## Alanyl-isoleucine

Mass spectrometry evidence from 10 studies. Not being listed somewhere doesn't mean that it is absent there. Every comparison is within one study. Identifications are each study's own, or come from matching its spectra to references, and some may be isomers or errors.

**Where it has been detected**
  jejunum lumen (Homo sapiens) | 1 study
  blood serum (Homo sapiens) | 1 study
  feces (Homo sapiens) | 1 study
  blood plasma (Mus musculus) | 1 study
  Fh1fl/fl cells (Mus musculus) | 1 study
  Fh1-/- cells (Mus musculus) | 1 study
  cecal contents (Mus musculus) | 1 study
  cecal contents (Mus musculus with Eggerthella lenta) | 1 study
  large intestine contents (Mus musculus) | 1 study
  large intestine contents (Mus musculus with Eggerthella lenta) | 1 study
  small intestine contents (Mus musculus) | 1 study
  small intestine contents (Mus musculus with Eggerthella lenta) | 1 study
  cultured cells (Veillonella parvula) | 1 study
  small intestine lumen (microbial community with Homo sapiens) | 1 study
  stool (microbial community with Homo sapiens) | 1 study
  feces (microbial community with Homo sapiens) | 1 study

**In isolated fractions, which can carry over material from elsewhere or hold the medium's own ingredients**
  cultured cells, culture medium (Veillonella parvula) | 1 study

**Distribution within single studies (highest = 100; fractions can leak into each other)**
  Mus musculus: medulla 100, pons 85, hypothalamus 54, cerebral cortex 50, down to hippocampus 19

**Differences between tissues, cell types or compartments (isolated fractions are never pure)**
  Mus musculus; cerebellum vs cerebral cortex, both 16 weeks old: 2.6× higher (n=16)